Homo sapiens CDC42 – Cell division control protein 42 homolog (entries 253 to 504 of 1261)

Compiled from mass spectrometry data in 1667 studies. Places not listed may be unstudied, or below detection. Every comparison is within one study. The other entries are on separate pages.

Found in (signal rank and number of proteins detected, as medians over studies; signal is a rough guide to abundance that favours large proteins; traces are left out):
A549 cells: #540 of 6200 (31 studies, middle half 420 to 1200)
colon goblet cells: #570 of 6800 (1 study)
cultured adipocytes: #540 of 6000 (1 study)
myoblasts (Homo sapiens with Zika virus): #400 of 3300 (1 study)
HK-2 cells: #470 of 4600 (2 studies, 340 to 600)
glioblastoma cells: #420 of 3600 (7 studies, 130 to 760)
lung: #390 of 3100 (11 studies, middle half 350 to 560)
sural nerve: #210 of 920 (1 study)
HT-29 cells: #590 of 7100 (6 studies, 140 to 700)
iPSC-derived cardiac cells: #580 of 6800 (1 study)
Panc-1 cells: #510 of 5300 (9 studies, middle half 320 to 580)
enteroids: #560 of 6300 (1 study)
HPNE cells: #500 of 4900 (1 study)
pelvis bone marrow: #520 of 5500 (1 study)
germinal vesicle oocytes: #550 of 6000 (1 study)
occipital cortex: #440 of 3800 (1 study)
frontal cortex: #420 of 3500 (6 studies, 130 to 640)
A431 cells: #560 of 6200 (4 studies, 100 to 750)
cultured cancer cells: #650 of 8300 (1 study)
SK-MEL-147 cells: #640 of 8000 (1 study)
low-density neutrophils: #410 of 3200 (1 study)
SKOV3-IP1 cells: #570 of 6300 (1 study)
neurons: #540 of 5800 (1 study)
glioma stem cells: #600 of 7000 (3 studies, 330 to 710)
olfactory bulb: #400 of 3000 (2 studies, 240 to 560)
urinary bladder: #490 of 4600 (1 study)
hepatic stellate cells: #580 of 6400 (1 study)
TT cells: #650 of 8100 (1 study)
cultured breast cell line: #600 of 6900 (1 study)
craniopharyngioma: #430 of 3600 (1 study)
BT-474 cells: #560 of 6100 (3 studies, 530 to 830)
JeKo-1 cells: #540 of 5500 (1 study)
epidermal keratinocytes: #390 of 2900 (3 studies, 320 to 640)
circulating osteoprogenitor cells: #390 of 2900 (1 study)
brain: #470 of 4300 (6 studies, 82 to 560)
paraganglioma: #430 of 3500 (1 study)
frontal lobe: #400 of 3000 (1 study)
colorectal cancer organoids: #500 of 4600 (4 studies, 250 to 710)
WI-38 cells: #370 of 2500 (1 study)
proximal colon: #290 of 1600 (1 study)
Huh7 cells: #600 of 6500 (14 studies, middle half 410 to 840)
sonicate fluid: #320 of 1900 (2 studies, 300 to 340)
SU-DIPGXIII cells: #380 of 2600 (1 study)
neural stem cells: #680 of 8400 (2 studies, 580 to 780)
HGEK-16 gingival keratinocytes: #410 of 3100 (1 study)
A673 cells: #570 of 5900 (2 studies, 520 to 620)
U2OS cells: #550 of 5400 (17 studies, middle half 380 to 940)
MDA-MB-231 cells: #480 of 4100 (38 studies, middle half 350 to 850)
LN-18 cells: #350 of 2300 (1 study)
luminal progenitor cells: #570 of 5800 (1 study)
LS174T cells: #510 of 4700 (2 studies, 340 to 690)
A375R cells: #560 of 5600 (1 study)
distal colon: #300 of 1600 (1 study)
umbilical cord blood: #350 of 2200 (1 study)
EBC-1 cells: #530 of 5000 (2 studies, 380 to 690)
BJ-5ta cells: #600 of 6400 (1 study)
MKN45 cells: #370 of 2400 (1 study)
LM3 cells: #550 of 5300 (1 study)
BT-20 cells: #590 of 6000 (2 studies, 540 to 650)
colon mucosa: #470 of 3700 (4 studies, 360 to 680)
bone marrow leukemic blasts: #360 of 2200 (1 study)
glomeruli: #450 of 3400 (2 studies, 290 to 600)
bile: #340 of 2000 (2 studies, 340 to 350)
OV81.2 cells: #650 of 7200 (1 study)
HGEK-16 gingival keratinocytes (Homo sapiens with Aggregatibacter actinomycetemcomitans): #440 of 3300 (1 study)
MDA-MB-415 cells: #490 of 4000 (1 study)
143B cells: #520 of 4500 (1 study)
tear fluid and conjunctival cells: #260 of 1100 (1 study)
HGEK-16 gingival keratinocytes (Homo sapiens with Aggregatibacter aphrophilus with Aggregatibacter actinomycetemcomitans): #440 of 3300 (1 study)
brown adipocytes: #430 of 3100 (1 study)
DKFZ-BT40 cells: #580 of 5600 (1 study)
colon: #460 of 3500 (10 studies, middle half 280 to 690)
peripheral blood leukemia cells: #580 of 5600 (3 studies, 480 to 630)
iPS cells: #450 of 3400 (5 studies, 390 to 650)
bone marrow stromal stem cells: #470 of 3700 (1 study)
patient-derived tumoroids: #640 of 6600 (1 study)
parietal cortex: #480 of 3700 (1 study)
myoblasts: #410 of 2700 (2 studies, 400 to 420)
fibroblasts: #590 of 5700 (6 studies, 160 to 2000)
podocytes: #410 of 2700 (2 studies, 330 to 480)
SH-SY5Y cells: #670 of 7300 (14 studies, middle half 510 to 1200)
KM12C cells: #650 of 6800 (1 study)
RD cells: #690 of 7700 (2 studies, 610 to 780)
HepG2 cells: #600 of 5700 (22 studies, middle half 430 to 780)
293T cells (Homo sapiens with Severe acute respiratory syndrome coronavirus 2): #690 of 7600 (1 study)
MEL202 R625G-DEG cells: #700 of 7900 (1 study)
alveolar type 2 epithelial cells: #400 of 2600 (1 study)
Caco-2 cells: #530 of 4500 (7 studies, 380 to 1100)
induced neurons: #610 of 5900 (5 studies, 350 to 2200)
olfactory neuroepithelial cells: #430 of 2900 (1 study)
melanoma: #680 of 7300 (3 studies, 500 to 710)
NCI-H838 cells: #450 of 3100 (1 study)
dorsolateral prefrontal cortex: #430 of 2800 (1 study)
HD-MB03 cells: #530 of 4300 (2 studies, 460 to 600)
exocrine pancreas: #610 of 5800 (2 studies, 600 to 620)
thymus: #450 of 3100 (1 study)
foreskin fibroblasts: #440 of 3000 (3 studies, 390 to 510)
RH36 cells: #530 of 4300 (1 study)
inner limiting membrane: #210 of 670 (1 study)
terminal ileum: #320 of 1500 (1 study)
AC16 cells: #650 of 6500 (2 studies, 570 to 730)
mesenchymal stem cells: #560 of 4800 (4 studies, 410 to 1500)
SW620 cells: #580 of 5000 (6 studies, 320 to 830)
CuFi-5 cells: #490 of 3700 (1 study)
rectal cancer: #520 of 4000 (1 study)
SNU-C5 cells (Homo sapiens with Escherichia coli): #780 of 9100 (1 study)
SK-HEP-1 cells: #490 of 3600 (1 study)
cartilage: #200 of 620 (1 study)
KYSE-270 cells: #740 of 8300 (1 study)
H1299 cells: #700 of 7300 (3 studies, 580 to 1100)
NCI-H23 cells: #600 of 5400 (2 studies, 470 to 740)
lens: #240 of 880 (2 studies, 130 to 360)
jejunal mucosa: #660 of 6400 (1 study)
cartilage chondrocytes: #460 of 3100 (1 study)
breast cell lines: #400 of 2300 (1 study)
JHOC-5 cells: #680 of 6900 (2 studies, 200 to 1200)
THP-1 cells (Homo sapiens with Semliki Forest virus): #580 of 4900 (1 study)
NCI-H1650 cells: #480 of 3300 (1 study)
Ewing sarcoma xenograft tumors (Homo sapiens with Mus musculus): #620 of 5600 (1 study)
cardiac organoids: #600 of 5200 (2 studies, 550 to 650)
fibroblastic foci: #430 of 2700 (1 study)
iris: #440 of 2800 (1 study)
pericytes (Homo sapiens with Human immunodeficiency virus 1 with Severe acute respiratory syndrome coronavirus 2): #670 of 6500 (1 study)
carotid atherosclerotic plaque: #460 of 3000 (2 studies, 340 to 580)
brain microvascular endothelial cells: #580 of 4900 (5 studies, 310 to 880)
sensorimotor cortex: #470 of 3200 (1 study)
A549 cells (Homo sapiens with Influenza B virus): #610 of 5300 (1 study)
A549 cells (Homo sapiens with Human adenovirus C serotype 5): #620 of 5600 (1 study)
Huh7 xenograft tumor (Homo sapiens with Mus musculus): #560 of 4400 (1 study)
ChiPS4 cells: #520 of 3900 (1 study)
SNU-C5 cells: #750 of 8000 (1 study)
umbilical vein endothelial cells: #540 of 4100 (6 studies, 110 to 1500)
leukocytes: #250 of 880 (1 study)
kidney cortex: #570 of 4600 (2 studies, 570 to 580)
tear fluid: #440 of 2700 (6 studies, 220 to 710)
786-O cells: #340 of 1600 (3 studies, 300 to 370)
ARPE-19 cells: #690 of 6600 (2 studies, 450 to 920)
SK-MEL-28 cells: #710 of 7000 (2 studies, 660 to 760)
SK-N-SH cells (Homo sapiens with Severe acute respiratory syndrome coronavirus 2): #580 of 4600 (1 study)
SiHa cells (Homo sapiens with Human papillomavirus type 16): #530 of 3900 (1 study)
NT2-D1 cells: #590 of 4800 (1 study)
SGBS preadipocytes: #440 of 2600 (1 study)
T47D cells: #520 of 3800 (7 studies, 390 to 780)
KM12SM cells: #700 of 6700 (1 study)
visceral adipose tissue: #410 of 2300 (3 studies, 400 to 510)
middle temporal gyrus: #490 of 3200 (1 study)
pancreatic duct-like organoids: #620 of 5200 (2 studies, 440 to 800)
MIA PaCa-2 cells: #610 of 5000 (12 studies, middle half 420 to 720)
differentiated neurons: #490 of 3200 (1 study)
HGEK-16 gingival keratinocytes (Homo sapiens with Aggregatibacter aphrophilus): #500 of 3300 (1 study)
Caco-2 cells (Homo sapiens with Severe acute respiratory syndrome coronavirus 2): #620 of 5100 (4 studies, 430 to 960)
K562 cells: #670 of 5900 (24 studies, middle half 510 to 1000)
CD34+ bone marrow cells: #560 of 4100 (1 study)
MDA-MB-436 cells: #350 of 1600 (1 study)
choroid plexus organoids: #700 of 6300 (1 study)
MCF7 cells: #570 of 4200 (35 studies, middle half 370 to 810)
BT-549 cells: #730 of 7000 (3 studies, 300 to 1700)
COR-L24 cells: #810 of 8500 (1 study)
HCT116 cells: #630 of 5100 (34 studies, middle half 510 to 850)
glioblastoma stem cells: #480 of 2900 (2 studies, 460 to 500)
bone marrow mesenchymal progenitor cells: #520 of 3500 (1 study)
medulla oblongata: #480 of 2900 (1 study)
jejunal enterocytes: #690 of 6200 (1 study)
OE19 cells: #500 of 3200 (1 study)
PC-3 cells: #670 of 5800 (10 studies, middle half 660 to 1100)
KM12 cells: #660 of 5500 (2 studies, 380 to 930)
HEK293 Flp-In cells: #820 of 8400 (1 study)
A549-ACE2 cells: #670 of 5700 (3 studies, 330 to 2400)
transplanted colon organoids: #610 of 4700 (1 study)
MCF10A cells: #520 of 3400 (11 studies, middle half 380 to 730)
HK-2 cells (Homo sapiens with Severe acute respiratory syndrome coronavirus 2): #590 of 4300 (1 study)
1321N1 cells: #930 of 11000 (1 study)
iPSC-derived cardiomyocytes: #690 of 6000 (7 studies, 180 to 930)
granulosa cells: #560 of 4000 (4 studies, 360 to 680)
bone marrow mesenchymal stem cells: #570 of 4000 (3 studies, 120 to 3800)
prostate cancer cells: #750 of 7100 (3 studies, 640 to 840)
MRC-5 cells (Homo sapiens with Simian adenovirus Y25 with Severe acute respiratory syndrome coronavirus 2): #690 of 5900 (1 study)
peripheral blood AML blasts: #670 of 5500 (1 study)
T24 cells: #680 of 5700 (3 studies, 540 to 930)
pericytes (Homo sapiens with Severe acute respiratory syndrome coronavirus 2): #720 of 6500 (1 study)
uterine fluid: #440 of 2400 (1 study)
infected red blood cells (Plasmodium falciparum with Homo sapiens): #390 of 1900 (1 study)
DKFZ-BT66 cells: #680 of 5700 (1 study)
HEK293 cells: #660 of 5500 (52 studies, middle half 450 to 920)
AsPC-1 cells: #570 of 4000 (3 studies, 210 to 670)
pancreatic islets: #620 of 4700 (3 studies, 520 to 630)
endometrium: #570 of 4000 (1 study)
WM239A cells: #760 of 7200 (1 study)
peripheral blood leukocytes: #580 of 4100 (1 study)
HFFF-TERT fibroblasts (Homo sapiens with human cytomegalovirus): #690 of 5800 (1 study)
SK-OV-3 cells: #600 of 4400 (4 studies, 560 to 970)
Kasumi-1 cells: #610 of 4500 (3 studies, 360 to 1200)
lymph node perfusate: #350 of 1500 (1 study)
lymphoma cell lines: #870 of 9100 (1 study)
NCI-H1975 cells: #680 of 5500 (2 studies, 630 to 720)
SEM cells: #820 of 8100 (1 study)
SW480 cells: #740 of 6500 (9 studies, middle half 480 to 760)
meibomian gland carcinoma cells: #560 of 3800 (1 study)
adipose-derived stem cells: #510 of 3100 (1 study)
sputum: #340 of 1400 (4 studies, 290 to 370)
A549-ACE2 cells (Homo sapiens with Severe acute respiratory syndrome coronavirus 2): #690 of 5700 (3 studies, 370 to 2300)
dentate gyrus: #640 of 4900 (1 study)
pluripotent stem cells: #690 of 5600 (1 study)
pancreatic neuroendocrine neoplasm: #760 of 7000 (1 study)
A375 cells: #690 of 5600 (16 studies, middle half 520 to 860)
VCaP cells: #730 of 6300 (2 studies, 600 to 850)
HaCaT cells: #460 of 2500 (9 studies, middle half 440 to 550)
epithelial cells: #490 of 2900 (1 study)
H460 cells: #640 of 4800 (2 studies, 620 to 660)
thyroid gland: #580 of 4000 (3 studies, 560 to 1600)
CHLA-266 cells: #480 of 2700 (1 study)
Huh7 cells (Homo sapiens with Zika virus): #390 of 1800 (1 study)
NCI-H660 cells: #900 of 9500 (1 study)
cervix: #200 of 460 (1 study)
N/TERT keratinocytes: #630 of 4700 (1 study)
293T cells: #680 of 5400 (2 studies, 670 to 690)
skin: #550 of 3400 (11 studies, middle half 470 to 650)
induced pluripotent stem cells: #780 of 7000 (20 studies, middle half 520 to 1000)
SK-N-BE(2) cells: #760 of 6600 (2 studies, 560 to 950)
jejunal enteroids: #760 of 6700 (1 study)
liver sinusoidal endothelial cells: #770 of 6800 (1 study)
mesangial cells: #780 of 6800 (1 study)
neuroblastoma cells: #450 of 2300 (2 studies, 170 to 730)
ileum: #560 of 3500 (1 study)
SK-N-BE(2)-C cells: #640 of 4700 (1 study)
OECM-1 cells: #770 of 6700 (1 study)
N/TERT-1 keratinocytes: #780 of 6900 (1 study)
T-ALL cells: #810 of 7500 (1 study)
meningioma: #380 of 1600 (2 studies, 270 to 480)
NB1 cells: #860 of 8300 (2 studies, 660 to 1100)
U1 cells (Homo sapiens with Human immunodeficiency virus 1): #760 of 6400 (1 study)
valve interstitial cells: #820 of 7600 (1 study)
left atrium: #690 of 5300 (1 study)
SupT1 cells: #460 of 2300 (1 study)
HPAF-II cells: #590 of 3800 (2 studies, 580 to 600)
neuroepithelial stem cells: #540 of 3200 (1 study)
Huh7 cells (Homo sapiens with Dengue virus): #410 of 1800 (1 study)
RPMI-8226 cells: #660 of 4900 (3 studies, 520 to 910)
red blood cells: #260 of 760 (5 studies, 130 to 490)
HUVEC-CS cells: #740 of 5900 (1 study)
intracellular in epithelial cells (Pseudomonas aeruginosa with Homo sapiens): #620 of 4200 (1 study)
kidney tubules: #680 of 5000 (1 study)
metastatic pancreatic ductal adenocarcinoma tumor: #800 of 7000 (1 study)
22Rv1 cells: #690 of 5100 (9 studies, middle half 520 to 920)
honeycomb cyst airway: #570 of 3500 (1 study)
skin fibroblasts: #620 of 4100 (9 studies, middle half 350 to 970)
ACH-3P cells: #490 of 2600 (1 study)
breast: #460 of 2300 (6 studies, 310 to 1200)
mural thrombus: #400 of 1700 (1 study)
SET-2 cells: #750 of 5900 (1 study)
1411H cells: #450 of 2100 (1 study)
iPSC-derived cardioids: #660 of 4600 (1 study)